Title: TG 70:2

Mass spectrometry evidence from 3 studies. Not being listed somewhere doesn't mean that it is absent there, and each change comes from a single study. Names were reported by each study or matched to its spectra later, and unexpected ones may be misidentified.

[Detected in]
- 22Rv1 cells (Homo sapiens)	1 study
- HEK293T cells (Homo sapiens)	1 study

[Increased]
- lauric acid-rich diet vs normal chow, both with vehicle — plasma of female mice with experimental autoimmune encephalomyelitis — 2.6x (n=9)